## Uncharacterized protein (MYH15) in Gallus gallus

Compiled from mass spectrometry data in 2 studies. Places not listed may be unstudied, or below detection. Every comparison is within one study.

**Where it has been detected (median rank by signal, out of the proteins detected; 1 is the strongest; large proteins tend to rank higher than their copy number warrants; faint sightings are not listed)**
breast muscle; #39 of 1300 (1 study)
chondrogenic micromass culture; #1800 of 5900 (1 study)

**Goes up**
day 6 vs day 1 of chondrogenic culture — chondrogenic micromass cultures from chicken embryonic limb bud chondroprogenitor cells — 2.5x (n=3)

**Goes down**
day 15 vs day 1 of chondrogenic culture — chondrogenic micromass cultures from chicken embryonic limb bud chondroprogenitor cells — 2.8x (n=3)